## Homo sapiens EIF4G2 (Eukaryotic translation initiation factor 4 gamma 2) (entries 1 to 265 of 1062)

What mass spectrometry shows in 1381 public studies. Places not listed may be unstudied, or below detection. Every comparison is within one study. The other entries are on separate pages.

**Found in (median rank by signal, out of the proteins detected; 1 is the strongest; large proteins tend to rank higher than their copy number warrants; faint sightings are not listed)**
* giant cell tumor of bone cells: #98 of 7000 (1 study)
* osteosarcoma cells: #110 of 7100 (1 study)
* iPSC-derived neuronal cells: #110 of 7600 (1 study)
* NCI-H929 cells: #120 of 8500 (1 study)
* K029A cells: #120 of 6600 (1 study)
* MDA-MB-231-LM2 cells: #120 of 5600 (1 study)
* JJN-3 cells: #160 of 8400 (1 study)
* THP-1 macrophages (Homo sapiens with Vaccinia virus): #150 of 7200 (1 study)
* iPSC-derived neural cells: #160 of 8300 (1 study)
* 1321N1 cells: #200 of 11000 (1 study)
* RC-K8 cells: #170 of 7800 (1 study)
* LM2 cells: #160 of 7400 (1 study)
* cultured breast cell line: #160 of 6900 (1 study)
* esophageal epithelium: #110 of 2500 (1 study)
* OCI-Ly1 cells: #200 of 7900 (1 study)
* NCI-H1568 cells: #190 of 7200 (1 study)
* SNU-C5 cells (Homo sapiens with Escherichia coli): #220 of 9100 (1 study)
* MEL202 R625G-DEG cells: #200 of 7900 (1 study)
* 1BR3-hTERT cells: #210 of 7400 (1 study)
* A549 cells (Homo sapiens with Simian adenovirus Y25 with Severe acute respiratory syndrome coronavirus 2): #200 of 6400 (1 study)
* SNU-C5 cells: #230 of 8000 (1 study)
* fibroblasts (Homo sapiens with Human betaherpesvirus 5): #220 of 6900 (1 study)
* urothelial cells (Homo sapiens with BK polyomavirus): #230 of 7500 (1 study)
* cancer cell lines: #230 of 6900 (2 studies, 160 to 290)
* urothelial cells: #240 of 7500 (1 study)
* HaCaT cells (Homo sapiens with Human alphaherpesvirus 1): #220 of 5800 (1 study)
* osteoblasts: #250 of 7100 (1 study)
* HFFF-TERT fibroblasts (Homo sapiens with Human betaherpesvirus 5): #260 of 7000 (2 studies, 220 to 290)
* GP2d cells: #240 of 6200 (1 study)
* mesangial cells: #260 of 6800 (1 study)
* HFFF-TERT fibroblasts (Homo sapiens with Vaccinia virus): #270 of 6900 (2 studies, 130 to 410)
* HFFF-TERT fibroblasts: #270 of 6900 (2 studies, 130 to 410)
* HFFF-TERT fibroblasts (Homo sapiens with human cytomegalovirus): #250 of 5800 (1 study)
* HCCLM3 cells: #260 of 5800 (1 study)
* fibroblasts (Homo sapiens with Murine respirovirus): #300 of 7300 (1 study)
* MRC-5 cells (Homo sapiens with Simian adenovirus Y25 with Severe acute respiratory syndrome coronavirus 2): #270 of 5900 (1 study)
* stem cell-derived cerebral organoids: #260 of 5600 (1 study)
* SW480 and SW620 cells: #220 of 3700 (1 study)
* NALM-6 cells: #330 of 8100 (1 study)
* lymphoblastoid cells: #220 of 3600 (2 studies, 180 to 260)
* SNU-423 cells: #300 of 6600 (1 study)
* MRC-5 cells: #260 of 4700 (2 studies, 230 to 280)
* A549-hACE2 cells: #320 of 6700 (1 study)
* A549-hACE2 cells (Homo sapiens with Severe acute respiratory syndrome coronavirus 2): #320 of 6700 (1 study)
* A673 cells: #300 of 5900 (2 studies, 270 to 340)
* renal proximal tubular epithelial cells (Homo sapiens with BK polyomavirus): #350 of 7500 (1 study)
* KBM-7 cells: #350 of 7500 (1 study)
* MDA-MB-468 cells: #300 of 5600 (5 studies, 56 to 540)
* ovarian clear cell carcinoma cells: #320 of 6100 (1 study)
* RD cells (Homo sapiens with Enterovirus A71): #210 of 2600 (1 study)
* endothelial cells: #270 of 4300 (1 study)
* GSC456 glioblastoma stem cells: #350 of 7000 (1 study)
* fibroblasts (Homo sapiens with human cytomegalovirus): #340 of 6600 (1 study)
* MCF7 and T47D cells: #370 of 7400 (1 study)
* HFFF2 cells (Homo sapiens with Human betaherpesvirus 5): #360 of 6800 (1 study)
* LS180 cells: #460 of 11000 (1 study)
* renal proximal tubular epithelial cells: #380 of 7500 (1 study)
* embryoid bodies: #370 of 7200 (1 study)
* EGI-1 cells: #340 of 5800 (1 study)
* pleura: #330 of 5500 (1 study)
* HFFF2 cells: #360 of 6700 (1 study)
* cancer-associated fibroblasts: #380 of 6700 (2 studies, 220 to 530)
* Huh7 cells (Homo sapiens with MERS coronavirus): #390 of 6900 (1 study)
* lymphoma cell lines: #460 of 9100 (1 study)
* COR-L24 cells: #440 of 8500 (1 study)
* kidney tubular epithelial cells: #470 of 9200 (1 study)
* TIG-3 cells: #400 of 6700 (1 study)
* KM12 cells: #360 of 5500 (2 studies, 300 to 430)
* urothelial tumoroids: #310 of 3800 (1 study)
* BJ-5ta cells: #410 of 6400 (1 study)
* Flp-In T-REx 293 cells: #470 of 8300 (1 study)
* testis: #320 of 3900 (2 studies, 190 to 460)
* Hep3B2.1-7 cells: #430 of 6600 (1 study)
* mammary xenograft tumor (Homo sapiens with Mus musculus): #480 of 8100 (1 study)
* cortical organoids: #380 of 4900 (4 studies, 230 to 700)
* RERF-LC-KJ cells: #310 of 3300 (1 study)
* Panc 10.05 cells: #400 of 5500 (1 study)
* SCC13 cells: #370 of 4400 (1 study)
* Ewing sarcoma xenograft tumors (Homo sapiens with Mus musculus): #420 of 5600 (1 study)
* A549 cells (Homo sapiens with Human adenovirus C serotype 5): #420 of 5600 (1 study)
* NCI-H660 cells: #550 of 9500 (1 study)
* retinal pigment epithelium: #470 of 7100 (1 study)
* C-28/I2 cells: #350 of 3800 (1 study)
* embryonic stem cells: #480 of 7100 (6 studies, 280 to 1100)
* MOLT-4 cells: #430 of 5600 (2 studies, 420 to 430)
* mammary epithelial and breast cancer cell lines: #370 of 4300 (1 study)
* LNCaP AI cells: #470 of 6700 (1 study)
* T-ALL cells: #510 of 7500 (1 study)
* Panc-1 cells: #440 of 5600 (8 studies, middle half 360 to 480)
* urothelial tumor cells: #360 of 3700 (1 study)
* Ewing sarcoma cells: #510 of 7300 (1 study)
* Huh7 cells (Homo sapiens with SARS coronavirus): #480 of 6500 (1 study)
* U2OS cells: #410 of 4800 (20 studies, middle half 270 to 850)
* trophectoderm-like cells: #560 of 8600 (1 study)
* neural stem cells: #550 of 8400 (2 studies, 390 to 710)
* SW1990 cells: #510 of 7000 (1 study)
* OECM-1 cells: #500 of 6700 (1 study)
* D283 Med cells: #600 of 9600 (1 study)
* CHME3 cells: #380 of 3800 (1 study)
* induced neurons: #470 of 5900 (5 studies, 100 to 670)
* iPSC-derived endothelial cells: #510 of 6700 (1 study)
* PC-3 cells: #470 of 5800 (10 studies, middle half 430 to 690)
* NCH82 cells: #320 of 2600 (1 study)
* KM12L4a cells: #470 of 5600 (1 study)
* SU.86.86 cells: #560 of 7900 (1 study)
* Hs 578T cells: #470 of 5600 (2 studies, 410 to 540)
* A549 cells (Homo sapiens with Influenza B virus): #460 of 5300 (1 study)
* MD55A3 cells: #560 of 7700 (1 study)
* iPSC-derived cardiac cells: #530 of 6800 (1 study)
* medulloblastoma tumor: #580 of 8300 (1 study)
* bladder cancer cell lines: #450 of 4900 (1 study)
* OKF6/TERT1 cells: #420 of 4100 (1 study)
* UM-UC-3 cells: #420 of 4100 (2 studies, 410 to 420)
* TT cells: #580 of 8100 (1 study)
* BLM cells: #570 of 7700 (1 study)
* iPSC-derived neurons: #540 of 6800 (6 studies, 330 to 1300)
* Patu-T cells: #340 of 2800 (1 study)
* astrocytes (Homo sapiens with Severe acute respiratory syndrome coronavirus 2): #500 of 5600 (1 study)
* iPSC-derived astrocytes (Homo sapiens with JC polyomavirus): #580 of 7600 (1 study)
* cervical squamous cell carcinoma cells: #530 of 6300 (1 study)
* U-87 MG cells: #480 of 5200 (4 studies, 360 to 720)
* MM6 cells: #520 of 5900 (1 study)
* dermal microvascular endothelial cells: #550 of 6700 (2 studies, 240 to 860)
* coronary artery smooth muscle cells: #430 of 4000 (1 study)
* RS4;11 cells: #520 of 5800 (1 study)
* A549 cells (Homo sapiens with Influenza A virus): #570 of 7100 (4 studies, 310 to 1100)
* BT-474 cells: #520 of 5800 (4 studies, 140 to 830)
* KYSE-270 cells: #620 of 8300 (1 study)
* 293T cells (Homo sapiens with Severe acute respiratory syndrome coronavirus 2): #600 of 7600 (1 study)
* A549-ACE2 cells (Homo sapiens with Severe acute respiratory syndrome coronavirus 2): #520 of 5700 (3 studies, 210 to 1300)
* WM239A cells: #590 of 7200 (1 study)
* induced pluripotent stem cells: #580 of 7000 (20 studies, middle half 490 to 750)
* bone marrow mesenchymal stem cells: #520 of 5500 (2 studies, 120 to 920)
* U1 cells (Homo sapiens with Human immunodeficiency virus 1): #560 of 6400 (1 study)
* A549-ACE2 cells: #530 of 5700 (3 studies, 210 to 1200)
* astrocytes (Homo sapiens with Human immunodeficiency virus 1 with Severe acute respiratory syndrome coronavirus 2): #530 of 5600 (1 study)
* cultured cancer cells: #660 of 8300 (1 study)
* SKOV3-IP1 cells: #570 of 6300 (1 study)
* NIH:OVCAR-3 cells: #500 of 4900 (1 study)
* PSN1 cells: #680 of 8900 (1 study)
* placenta barrier model: #600 of 7000 (1 study)
* Caco-2 cells (Homo sapiens with Severe acute respiratory syndrome coronavirus 2): #510 of 5100 (4 studies, 350 to 710)
* ERα-CALUX cells: #500 of 4700 (1 study)
* A1847 cells: #480 of 4400 (1 study)
* luminal progenitor cells: #560 of 5800 (1 study)
* A-498 cells: #540 of 5300 (2 studies, 340 to 730)
* HAP1 cells: #620 of 7000 (12 studies, middle half 360 to 750)
* TEX cells: #600 of 6800 (1 study)
* SW1463 cells: #680 of 8600 (1 study)
* pericytes: #590 of 6500 (1 study)
* UT-7 cells: #570 of 5900 (1 study)
* SW480 cells: #600 of 6500 (9 studies, middle half 400 to 750)
* Kasumi-1 cells: #500 of 4500 (3 studies, 470 to 720)
* WPMY-1 cells: #420 of 3100 (1 study)
* pericytes (Homo sapiens with Human immunodeficiency virus 1 with Severe acute respiratory syndrome coronavirus 2): #610 of 6500 (1 study)
* glioma stem cells: #640 of 7000 (3 studies, 400 to 950)
* medulloblastoma: #670 of 7700 (2 studies, 560 to 780)
* hESC-derived organoids: #650 of 7200 (1 study)
* DKFZ-BT40 cells: #580 of 5600 (1 study)
* low-grade serous ovarian cancer cells: #450 of 3400 (1 study)
* SK-N-BE(2) cells (Homo sapiens with Human alphaherpesvirus 3): #580 of 5600 (1 study)
* BT-20 cells: #600 of 6000 (2 studies, 350 to 850)
* iPSC-derived retinal pigment epithelium: #670 of 7600 (1 study)
* lentoid bodies: #730 of 8700 (1 study)
* midbrain organoids: #520 of 4400 (2 studies, 470 to 570)
* iPSC-derived cortical neurons: #580 of 5500 (2 studies, 340 to 820)
* C-33 A cells: #290 of 1400 (1 study)
* HEL92.1.7 cells: #610 of 5800 (1 study)
* valve interstitial cells: #700 of 7600 (1 study)
* aortic smooth muscle cells: #580 of 5300 (1 study)
* nasal mucosa: #510 of 4000 (1 study)
* OV81.2 cells: #690 of 7200 (1 study)
* H4 neuroglioma cells: #480 of 3500 (1 study)
* tumor pericytes: #610 of 5600 (1 study)
* A549 cells: #650 of 6200 (32 studies, middle half 460 to 860)
* pluripotent stem cell-derived neurons: #530 of 4100 (1 study)
* PLB-985 cells: #640 of 5900 (1 study)
* pancreatic stellate cells: #540 of 4200 (1 study)
* tumor: #660 of 6200 (1 study)
* dermal lymphatic endothelial cells: #570 of 4600 (1 study)
* HK-2 cells (Homo sapiens with Severe acute respiratory syndrome coronavirus 2): #560 of 4300 (1 study)
* iPSC-derived astrocytes: #700 of 6800 (4 studies, 600 to 1600)
* iPSC-derived dopaminergic neurons: #800 of 8800 (1 study)
* GAMG cells: #710 of 7000 (2 studies, 440 to 990)
* HCT116 cells: #610 of 5100 (34 studies, middle half 390 to 700)
* trophectoderm stem cells: #470 of 3000 (1 study)
* A549 cells (Homo sapiens with Severe acute respiratory syndrome coronavirus 2): #540 of 4100 (4 studies, 420 to 680)
* ACH-3P cells: #440 of 2600 (1 study)
* SUM159PT cells: #650 of 5600 (5 studies, 160 to 1100)
* NT2-D1 cells: #600 of 4800 (1 study)
* LM3 cells: #630 of 5300 (1 study)
* HFF-1 cells (Homo sapiens with Human betaherpesvirus 5): #620 of 5100 (1 study)
* SK-MEL-147 cells: #780 of 8000 (1 study)
* Mono-Mac-6 cells: #680 of 6000 (1 study)
* SiHa cells: #330 of 1400 (1 study)
* KG-1a cells: #680 of 6000 (1 study)
* MFM223 and MDA-MB-231 cells: #730 of 6900 (1 study)
* WaGa cells (Homo sapiens with Merkel cell polyomavirus): #570 of 4200 (1 study)
* SW620 cells: #620 of 5000 (6 studies, 540 to 1000)
* SD-1 cells: #670 of 5700 (1 study)
* SKM-1 cells: #680 of 6000 (1 study)
* pericytes (Homo sapiens with Severe acute respiratory syndrome coronavirus 2): #710 of 6500 (1 study)
* HUVEC: #690 of 6000 (7 studies, 420 to 1100)
* liver sinusoidal endothelial cells: #730 of 6800 (1 study)
* RKO cells: #650 of 5200 (9 studies, middle half 600 to 730)
* U937 cells: #660 of 5400 (6 studies, 290 to 1800)
* SK-MEL-28 cells: #750 of 7000 (2 studies, 550 to 950)
* gastric cancer cell lines: #780 of 7500 (1 study)
* iPS cells: #520 of 3400 (5 studies, 420 to 910)
* H4 cells: #650 of 5100 (1 study)
* Calu-3 cells: #780 of 7400 (2 studies, 610 to 960)
* cerebral organoids: #670 of 5400 (9 studies, middle half 450 to 870)
* H1299 cells: #780 of 7300 (3 studies, 650 to 930)
* breast cell lines: #440 of 2300 (1 study)
* synovial membrane: #760 of 7000 (1 study)
* low-grade serous ovarian carcinoma cell lines: #680 of 5500 (1 study)
* Calu-3 cells (Homo sapiens with Severe acute respiratory syndrome coronavirus 2): #790 of 7400 (4 studies, 240 to 1000)
* VCaP cells: #730 of 6300 (2 studies, 710 to 740)
* iPSC-derived myoblasts: #700 of 5700 (1 study)
* H9 embryonic stem cells: #620 of 4600 (1 study)
* 293T cells: #680 of 5400 (2 studies, 610 to 750)
* OVCAR-8 cells: #720 of 6000 (3 studies, 370 to 1300)
* BT-549 cells: #710 of 5900 (4 studies, 390 to 1700)
* N/TERT keratinocytes: #640 of 4700 (1 study)
* Huh7 cells (Homo sapiens with Severe acute respiratory syndrome coronavirus 2): #710 of 5900 (2 studies, 660 to 770)
* LN-229 cells: #420 of 2000 (2 studies, 410 to 420)
* HPB-ALL cells: #530 of 3200 (1 study)
* telencephalic organoids: #720 of 5900 (1 study)
* brain endothelial cells: #870 of 8500 (1 study)
* low-density neutrophils: #540 of 3200 (1 study)
* NB1 cells: #860 of 8300 (2 studies, 280 to 1400)
* RD cells: #830 of 7700 (2 studies, 710 to 950)
* triple-negative breast cancer cells: #450 of 2300 (1 study)
* LPS141 cells: #780 of 6600 (1 study)
* Tig120 fibroblasts: #560 of 3500 (1 study)
* kidney endothelial cells: #880 of 8500 (1 study)
* MDA-MB-231 cells: #630 of 4300 (36 studies, middle half 470 to 880)
* HLE-B3 cells: #650 of 4600 (1 study)
* EOL-1 cells: #740 of 5900 (1 study)
* peripheral blood mononuclear cells: #750 of 6100 (4 studies, 450 to 1600)
* HEK293T cells: #700 of 5200 (47 studies, middle half 540 to 960)
* T-REx-293 cells: #820 of 7100 (2 studies, 650 to 980)
* THP-1 macrophages: #670 of 4800 (9 studies, middle half 450 to 800)
* LS1034 cells: #860 of 7900 (1 study)
* SCC61 cells: #560 of 3300 (1 study)
* KG-1 cells: #760 of 6000 (1 study)
* LNCaP cells: #690 of 5000 (8 studies, middle half 590 to 1100)
* PNT1A cells: #720 of 5300 (1 study)
* iPSC-derived podocytes: #570 of 3400 (1 study)
* colorectal cancer organoids: #780 of 6200 (3 studies, 200 to 1200)
* lung endothelial cells: #910 of 8500 (1 study)
* HBEC3-KT cells: #670 of 4600 (1 study)
* double-positive cells: #750 of 5800 (1 study)
* SET-2 cells: #760 of 5900 (1 study)
* MIA PaCa-2 cells: #710 of 5200 (12 studies, middle half 550 to 940)
* VM-Cub-1 cells: #490 of 2400 (1 study)
* ARPE-19 cells: #810 of 6600 (2 studies, 430 to 1200)
* neurons: #760 of 5800 (1 study)
* 143B cells: #670 of 4500 (1 study)
* naive pluripotent stem cells: #660 of 4300 (1 study)
* N/TERT-1 keratinocytes: #840 of 6900 (1 study)
* Expi293F cells: #590 of 3400 (1 study)
* WM-266-4 cells: #500 of 2500 (1 study)
* CCRF-CEM cells: #610 of 3600 (1 study)
* SEM cells: #920 of 8100 (1 study)